# Cavia porcellus DECR1 (Uncharacterized protein)

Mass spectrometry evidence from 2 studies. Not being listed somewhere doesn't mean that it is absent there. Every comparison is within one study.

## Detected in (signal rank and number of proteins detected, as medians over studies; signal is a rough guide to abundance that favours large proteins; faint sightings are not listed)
- cochlea — rank 260 of 1300 (1 study)
- sclera — rank 1000 of 6100 (1 study)
- choroid — rank 1300 of 6700 (1 study)
- retina — rank 2100 of 6600 (1 study)